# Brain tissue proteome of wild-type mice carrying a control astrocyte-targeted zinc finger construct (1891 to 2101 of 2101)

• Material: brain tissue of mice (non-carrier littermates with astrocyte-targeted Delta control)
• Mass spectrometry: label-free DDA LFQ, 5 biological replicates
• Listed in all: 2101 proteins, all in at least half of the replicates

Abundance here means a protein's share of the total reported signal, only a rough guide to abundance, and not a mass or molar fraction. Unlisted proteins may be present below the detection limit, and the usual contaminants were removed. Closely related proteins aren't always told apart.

Gene	Name	Share (ppm)
Atpaf1	ATP synthase mitochondrial F1 complex assembly factor 1	35
Fgg	Fibrinogen gamma chain	35
Oxsm	3-oxoacyl-[acyl-carrier-protein] synthase, mitochondrial	35
Hap1	Huntingtin-associated protein 1	35
Por	NADPH--cytochrome P450 reductase	35
Son	Protein SON	34
Arhgap35	Rho GTPase-activating protein 35	34
Gstz1	Maleylacetoacetate isomerase	34
Nploc4	Nuclear protein localization protein 4 homolog	34
Fip1l1	Pre-mRNA 3'-end-processing factor FIP1	34
Sh2d5	SH2 domain-containing protein 5	34
Iars2	Isoleucine--tRNA ligase, mitochondrial	34
Mrpl11	Large ribosomal subunit protein uL11m	34
Tbc1d24	TBC1 domain family member 24	33
Mrps35	Small ribosomal subunit protein mS35	33
Ube2z	Ubiquitin-conjugating enzyme E2 Z	33
Snrpa1	U2 small nuclear ribonucleoprotein A'	33
Mtarc2	Mitochondrial amidoxime reducing component 2	33
Ddx19a	ATP-dependent RNA helicase DDX19A	33
Rapgef2	Rap guanine nucleotide exchange factor 2	33
Qki	KH domain-containing RNA-binding protein QKI	32
Ipo5	Importin-5	32
Elavl4	ELAV-like protein 4	32
Syngr1	Synaptogyrin-1	32
Hp1bp3	Heterochromatin protein 1-binding protein 3	32
Nedd4l	E3 ubiquitin-protein ligase NEDD4-like	32
Armt1	Damage-control phosphatase ARMT1	32
Serpinb6	Serpin B6	32
Wdr48	WD repeat-containing protein 48	32
Mrps31	Small ribosomal subunit protein mS31	32
Cpm	Carboxypeptidase M	32
Gmppb	Mannose-1-phosphate guanylyltransferase catalytic subunit beta	31
Eif4g1	Eukaryotic translation initiation factor 4 gamma 1	31
Bola2	BolA-like protein 2	31
Akap8l	A-kinase anchor protein 8-like	31
Syne1	Nesprin-1	31
Kcna1/Kcna3	Potassium voltage-gated channel subfamily A member 1	31
Slc4a10	Sodium-driven chloride bicarbonate exchanger	31
Apex1	DNA repair nuclease/redox regulator APEX1	31
Adprh	ADP-ribosylhydrolase ARH1	31
Emc2	ER membrane protein complex subunit 2	31
Dhodh	Dihydroorotate dehydrogenase (quinone), mitochondrial	31
Wdr26	WD repeat-containing protein 26	30
Macrod2	ADP-ribose glycohydrolase MACROD2	30
Rnf7	RING-box protein 2	30
Mrpl1	Large ribosomal subunit protein uL1m	30
Epm2aip1	EPM2A-interacting protein 1	30
Nit1	Deaminated glutathione amidase	30
Fam169a	Soluble lamin-associated protein of 75 kDa	30
Sdf2l1	Stromal cell-derived factor 2-like protein 1	30
Bckdha	2-oxoisovalerate dehydrogenase subunit alpha, mitochondrial	30
Armc6	Armadillo repeat-containing protein 6	30
Gfm1	Elongation factor G, mitochondrial	30
Supt5h	Transcription elongation factor SPT5	30
Cyb5r3	NADH-cytochrome b5 reductase 3	30
Metap1	Methionine aminopeptidase 1	30
Vamp1	Vesicle-associated membrane protein 1	30
Sema7a	Semaphorin-7A	30
Pcbp3	Poly(rC)-binding protein 3	30
Coasy	Bifunctional coenzyme A synthase	29
Nrn1	Neuritin	29
Pcyox1	Prenylcysteine oxidase 1	29
Wdr54	WD repeat-containing protein 54	29
Tmpo	Lamina-associated polypeptide 2, isoforms beta/delta/epsilon/gamma	29
Crkl	Crk-like protein	29
Bag5	BAG family molecular chaperone regulator 5	29
Cpne4	Copine-4	29
Msra	Mitochondrial peptide methionine sulfoxide reductase	29
Ccdc136	Coiled-coil domain-containing protein 136	29
Trim46	Tripartite motif-containing protein 46	29
Rpl18	Large ribosomal subunit protein eL18	29
Fau	Ubiquitin-like FUBI-ribosomal protein eS30 fusion protein	29
Ppp1r1a	Protein phosphatase 1 regulatory subunit 1A	29
Rpl9	Large ribosomal subunit protein uL6	29
Psmd12	26S proteasome non-ATPase regulatory subunit 12	29
Pdk3	[Pyruvate dehydrogenase (acetyl-transferring)] kinase isozyme 3, mitochondrial	28
Asah1	Acid ceramidase	28
Dnajc3	DnaJ homolog subfamily C member 3	28
Ap3m2	AP-3 complex subunit mu-2	28
Psmd5	26S proteasome non-ATPase regulatory subunit 5	28
Dzank1	Double zinc ribbon and ankyrin repeat-containing protein 1	28
Osbp	Oxysterol-binding protein 1	28
Snap29	Synaptosomal-associated protein 29	27
Hddc2	5'-deoxynucleotidase HDDC2	27
Epha4	Ephrin type-A receptor 4	27
Nudt2	Bis(5'-nucleosyl)-tetraphosphatase [asymmetrical]	27
Frrs1l	DOMON domain-containing protein FRRS1L	27
Cacnb2	Voltage-dependent L-type calcium channel subunit beta-2	27
Relch	RAB11-binding protein RELCH	27
Atg3	Ubiquitin-like-conjugating enzyme ATG3	27
Nptxr	Neuronal pentraxin receptor	27
Wnk2	Serine/threonine-protein kinase WNK2	27
Magi2	Membrane-associated guanylate kinase, WW and PDZ domain-containing protein 2	27
Ppp2r5c	Serine/threonine-protein phosphatase 2A 56 kDa regulatory subunit gamma isoform	27
Acsl6	Long-chain-fatty-acid--CoA ligase 6	26
Gria3	Glutamate receptor 3	26
Abcf1	ATP-binding cassette sub-family F member 1	26
Nt5c3a	Cytosolic 5'-nucleotidase 3A	26
Iba57	Iron-sulfur cluster assembly factor IBA57, mitochondrial	26
Pycr2	Pyrroline-5-carboxylate reductase 2	26
Mrps18b	Small ribosomal subunit protein mS40	26
Ptrh2	Peptidyl-tRNA hydrolase 2, mitochondrial	26
Tdrd3	Tudor domain-containing protein 3	26
Gpx1	Glutathione peroxidase 1	26
Pdcd5	Programmed cell death protein 5	26
Sec14l2	SEC14-like protein 2	26
Sar1a	Small COPII coat GTPase SAR1A	25
Nmt1	Glycylpeptide N-tetradecanoyltransferase 1	25
Mprip	Myosin phosphatase Rho-interacting protein	25
Csnk1d	Casein kinase I isoform delta	25
Vps45	Vacuolar protein sorting-associated protein 45	25
Rabgef1	Rab5 GDP/GTP exchange factor	25
Samm50	Sorting and assembly machinery component 50 homolog	25
Trio	Triple functional domain protein	25
Gcc2	GRIP and coiled-coil domain-containing protein 2	25
Cdc42ep4	Cdc42 effector protein 4	24
Ttr	Transthyretin	24
Vps26a	Vacuolar protein sorting-associated protein 26A	24
Eif3c	Eukaryotic translation initiation factor 3 subunit C	24
Ccm2	Cerebral cavernous malformations protein 2 homolog	24
Mtmr1	Phosphatidylinositol-3-phosphate phosphatase MTMR1	24
Cope	Coatomer subunit epsilon	24
Elfn2	Protein phosphatase 1 regulatory subunit 29	24
Ppp1r21	Protein phosphatase 1 regulatory subunit 21	24
Tiam2	Rho guanine nucleotide exchange factor TIAM2	24
Cops7b	COP9 signalosome complex subunit 7b	24
Dip2b	Disco-interacting protein 2 homolog B	23
Akt3	RAC-gamma serine/threonine-protein kinase	23
Stx7	Syntaxin-7	23
Ppp2r2c	Serine/threonine-protein phosphatase 2A 55 kDa regulatory subunit B gamma isoform	23
Tagln2	Transgelin-2	23
Znf638	Zinc finger protein 638	23
Chmp6	Charged multivesicular body protein 6	22
Rin1	Ras and Rab interactor 1	22
Huwe1	E3 ubiquitin-protein ligase HUWE1	22
Kif3c	Kinesin-like protein KIF3C	22
Carhsp1	Calcium-regulated heat stable protein 1	22
Prrc2c	Protein PRRC2C	22
Tbcel	Tubulin-specific chaperone cofactor E-like protein	22
Plxnb2	Plexin-B2	22
Tbcc	Tubulin-specific chaperone C	22
Pdpk1	3-phosphoinositide-dependent protein kinase 1	22
Psmd7	26S proteasome non-ATPase regulatory subunit 7	22
Snx30	Sorting nexin-30	22
Rbsn	Rabenosyn-5	22
Macroh2a2	Core histone macro-H2A.2	21
Dpp10	Inactive dipeptidyl peptidase 10	21
Sf3a3	Splicing factor 3A subunit 3	21
Cops8	COP9 signalosome complex subunit 8	21
Snu13	NHP2-like protein 1	21
Camsap1	Calmodulin-regulated spectrin-associated protein 1	21
Ctnna1	Catenin alpha-1	21
Ppm1b	Protein phosphatase 1B	21
Q91V76	Ester hydrolase C11orf54 homolog	21
Tbl1xr1	F-box-like/WD repeat-containing protein TBL1XR1	21
Srgap3	SLIT-ROBO Rho GTPase-activating protein 3	21
Snx4	Sorting nexin-4	21
Itpr1	Inositol 1,4,5-trisphosphate-gated calcium channel ITPR1	21
Cpne1	Copine-1	21
Xpo7	Exportin-7	20
Elp2	Elongator complex protein 2	20
Exoc7	Exocyst complex component 7	20
Tbl1x	F-box-like/WD repeat-containing protein TBL1X	20
Arhgap23	Rho GTPase-activating protein 23	20
Apeh	Acylamino-acid-releasing enzyme	19
Prxl2a	Peroxiredoxin-like 2A	19
Wipi2	WD repeat domain phosphoinositide-interacting protein 2	19
Rab3b	Ras-related protein Rab-3B	19
Vps37c	Vacuolar protein sorting-associated protein 37C	19
Uba5	Ubiquitin-like modifier-activating enzyme 5	19
Kyat3	Kynurenine--oxoglutarate transaminase 3	19
Fyttd1	UAP56-interacting factor	19
Pfdn2	Prefoldin subunit 2	19
Cmpk2	UMP-CMP kinase 2, mitochondrial	18
Grsf1	G-rich sequence factor 1	18
Gid8	Glucose-induced degradation protein 8 homolog	18
Ube2k	Ubiquitin-conjugating enzyme E2 K	18
Skic8	Superkiller complex protein 8	18
Psmd8	26S proteasome non-ATPase regulatory subunit 8	18
Washc1	WASH complex subunit 1	18
Kng1	Kininogen-1	17
Prpf3	U4/U6 small nuclear ribonucleoprotein Prp3	17
Rps15a	Small ribosomal subunit protein uS8	17
S100a1	Protein S100-A1	17
Thnsl1	Threonine synthase-like 1	17
Nid2	Nidogen-2	17
Ntrk2	BDNF/NT-3 growth factors receptor	16
Eif4g2	Eukaryotic translation initiation factor 4 gamma 2	16
Pex14	Peroxisomal membrane protein PEX14	16
Grm2	Metabotropic glutamate receptor 2	15
Naa15	N-alpha-acetyltransferase 15, NatA auxiliary subunit	15
Mmut	Methylmalonyl-CoA mutase, mitochondrial	15
Trap1	Heat shock protein 75 kDa, mitochondrial	15
Pygm	Glycogen phosphorylase, muscle form	14
Vps37b	Vacuolar protein sorting-associated protein 37B	14
Cpped1	Serine/threonine-protein phosphatase CPPED1	14
Lars1	Leucine--tRNA ligase, cytoplasmic	13
Fbxo41	F-box only protein 41	13
Exoc2	Exocyst complex component 2	13
Ubqln2	Ubiquilin-2	13
Mrps9	Small ribosomal subunit protein uS9m	12
Dynlrb1	Dynein light chain roadblock-type 1	12
Arl6ip5	PRA1 family protein 3	11
Akap12	A-kinase anchor protein 12	10
Carm1	Histone-arginine methyltransferase CARM1	10
Eif5b	Eukaryotic translation initiation factor 5B	9.8
Efr3b	Protein EFR3 homolog B	9.7
Chm	Rab proteins geranylgeranyltransferase component A 1	9.6
Prrc1	Protein PRRC1	9.6
Ank1	Ankyrin-1	8.4
Slc12a2	Solute carrier family 12 member 2	7.9